== NP_001025975.1 eukaryotic translation initiation factor 1A, X-chromosomal, Gallus gallus ==

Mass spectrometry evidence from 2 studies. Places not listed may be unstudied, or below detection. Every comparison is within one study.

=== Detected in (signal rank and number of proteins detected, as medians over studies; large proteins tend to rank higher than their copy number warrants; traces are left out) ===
  egg tooth: #470 of 1400 (1 study)
  DF-1 cells (Gallus gallus with Infectious bursal disease virus): #840 of 2900 (1 study)
  upper beak epithelium: #610 of 1500 (1 study)
  DF-1 cells: #1100 of 2800 (1 study)